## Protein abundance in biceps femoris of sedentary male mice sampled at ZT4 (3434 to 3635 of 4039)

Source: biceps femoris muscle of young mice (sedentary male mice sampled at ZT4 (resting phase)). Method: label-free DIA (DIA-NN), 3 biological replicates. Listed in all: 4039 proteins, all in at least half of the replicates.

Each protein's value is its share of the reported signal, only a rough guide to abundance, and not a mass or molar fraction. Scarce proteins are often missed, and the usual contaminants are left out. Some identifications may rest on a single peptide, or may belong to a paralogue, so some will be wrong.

Uck1: 1.1 ppm; Vps18: 1.1 ppm; Plekhf2: 1.1 ppm; Svs4: 1.1 ppm; Cd47: 1.1 ppm; Trim25: 1 ppm; Cadm4: 1 ppm; Mrpl40: 1 ppm; Lima1: 1 ppm; Mark2: 1 ppm; Strip1: 1 ppm; Dcun1d1: 1 ppm; Dnm1: 1 ppm; Rnmt: 1 ppm; Egln1: 1 ppm; Plxna1: 1 ppm; Stx17: 1 ppm; Smpd4: 1 ppm; Plcb3: 1 ppm.
Gstt3: 1 ppm; Srsf5: 1 ppm; Mvb12b: 1 ppm; Tpsb2: 1 ppm; Xrn1: 1 ppm; Rmnd1: 1 ppm; Nolc1: 1 ppm; Brox: 1 ppm; Rdh13: 0.99 ppm; Pex14: 0.99 ppm; Mpp3: 0.99 ppm; Hcls1: 0.98 ppm; Trip12: 0.98 ppm; Gripap1: 0.98 ppm; Yif1b: 0.97 ppm; Uqcr11: 0.97 ppm; Sap18: 0.97 ppm; Cd209d: 0.97 ppm; Top1: 0.96 ppm.
Ublcp1: 0.96 ppm; Kti12: 0.96 ppm; Yap1: 0.96 ppm; Ifi205a: 0.96 ppm; Dynlt3: 0.95 ppm; Cdk16: 0.95 ppm; Gopc: 0.95 ppm; Commd5: 0.95 ppm; Ralb: 0.95 ppm; Tbcc: 0.94 ppm; Sos1: 0.94 ppm; Ranbp10: 0.94 ppm; Pacs1: 0.94 ppm; Nup133: 0.94 ppm; Mast4: 0.94 ppm; Hspa13: 0.94 ppm; Irs1: 0.94 ppm; Nrip2: 0.93 ppm; Naga: 0.93 ppm.
Qsox1: 0.93 ppm; Pnkp: 0.93 ppm; Tgfb1i1: 0.92 ppm; Ghitm: 0.92 ppm; Lsm8: 0.92 ppm; Oma1: 0.92 ppm; Arfip1: 0.91 ppm; Ehhadh: 0.91 ppm; Snrpn: 0.91 ppm; Ccpg1: 0.91 ppm; L3hypdh: 0.9 ppm; Myo1d: 0.9 ppm; Gbp2: 0.89 ppm; Klc1: 0.89 ppm; Alpl: 0.88 ppm; Bclaf1: 0.88 ppm; Igkv5-39: 0.87 ppm; C1qc: 0.87 ppm; Tspan15: 0.86 ppm.
Mrpl2: 0.86 ppm; Supt4h1a/Supt4h1b: 0.86 ppm; Tsc1: 0.85 ppm; Nedd4l: 0.85 ppm; Sil1: 0.85 ppm; Pxdn: 0.85 ppm; Stim2: 0.85 ppm; Ppip5k1: 0.84 ppm; B3galnt2: 0.84 ppm; Abcd1: 0.84 ppm; Emc4: 0.84 ppm; C1qtnf9: 0.84 ppm; Cpsf1: 0.83 ppm; Kpna2: 0.83 ppm; Smarcc2: 0.83 ppm; Ankhd1: 0.82 ppm; Rbmxl1: 0.82 ppm; Nup205: 0.82 ppm; H2-K1: 0.81 ppm.
Irgq: 0.8 ppm; Focad: 0.8 ppm; Chchd1: 0.8 ppm; Arpin: 0.8 ppm; Stom: 0.8 ppm; Lrsam1: 0.79 ppm; Parp4: 0.79 ppm; Arfgap1: 0.79 ppm; Gna14: 0.78 ppm; Kank2: 0.78 ppm; Nup54: 0.78 ppm; Ogfr: 0.78 ppm; Ccdc127: 0.78 ppm; Castor2: 0.78 ppm; Lrch3: 0.77 ppm; Nme3: 0.77 ppm; Mns1: 0.77 ppm; Ppt1: 0.77 ppm; Ptbp3: 0.77 ppm.
Fv1: 0.77 ppm; Engase: 0.76 ppm; Cebpzos: 0.76 ppm; Erc1: 0.76 ppm; Fmo5: 0.76 ppm; Mul1: 0.76 ppm; Metap1d: 0.75 ppm; Gnpnat1: 0.75 ppm; Ppp1r3d: 0.75 ppm; Mthfs: 0.74 ppm; Cpe: 0.74 ppm; Wnk2: 0.74 ppm; Prpf4: 0.73 ppm; Alg2: 0.72 ppm; Glipr2: 0.72 ppm; Nisch: 0.72 ppm; Poglut3: 0.71 ppm; Rp2: 0.71 ppm; Bltp2: 0.71 ppm.
Pcm1: 0.7 ppm; Nup214: 0.7 ppm; 5031439G07Rik: 0.7 ppm; Galm: 0.69 ppm; TCAIM: 0.69 ppm; Prkar2b: 0.69 ppm; Atpaf2: 0.69 ppm; Cystm1: 0.69 ppm; Slc25a32: 0.68 ppm; Serpina3n: 0.68 ppm; Itsn1: 0.68 ppm; Zyg11b: 0.68 ppm; Kalrn: 0.68 ppm; Fam20b: 0.67 ppm; Cnot1: 0.67 ppm; Ccar1: 0.67 ppm; Glt28d2: 0.67 ppm; Npc1: 0.67 ppm; Hif1an: 0.66 ppm.
Q3UJ88 (60S ribosomal protein L35): 0.66 ppm; Golga5: 0.66 ppm; Nelfb: 0.66 ppm; Clec16a: 0.66 ppm; Gypc: 0.66 ppm; Orai1: 0.65 ppm; Bud31: 0.65 ppm; Phf5a: 0.65 ppm; 3110040N11Rik: 0.65 ppm; Tpmt: 0.65 ppm; Q5EBG8 (Uncharacterized protein C1orf50 homolog): 0.64 ppm; Rxra: 0.64 ppm; Eya4: 0.63 ppm; Smco1: 0.63 ppm; Iigp1: 0.63 ppm; Pi4ka: 0.63 ppm; Myct1: 0.63 ppm; Klhl22: 0.63 ppm; Rsc1a1: 0.63 ppm.
Fhip1a: 0.63 ppm; Snca: 0.62 ppm; Trappc1: 0.62 ppm; Slc25a46: 0.62 ppm; Slc25a19: 0.62 ppm; Cstf2: 0.62 ppm; Smap2: 0.61 ppm; Vps51: 0.61 ppm; Basp1: 0.61 ppm; Vps16: 0.61 ppm; Dnajc28: 0.6 ppm; Tbc1d22a: 0.6 ppm; Thap4: 0.6 ppm; Sec23b: 0.59 ppm; Txndc9: 0.59 ppm; Spag7: 0.59 ppm; Gfpt2: 0.58 ppm; Mrpl3: 0.58 ppm; Ireb2: 0.58 ppm.
Nudcd3: 0.57 ppm; Nudt16l1: 0.56 ppm; Arhgef1: 0.56 ppm; Tmem160: 0.56 ppm; Tlcd4: 0.56 ppm; Mmaa: 0.56 ppm; Ppcdc: 0.55 ppm; Dhx30: 0.55 ppm; Nudt6: 0.55 ppm; Mknk1: 0.55 ppm; Sf3a2: 0.55 ppm; Tdrd3: 0.54 ppm.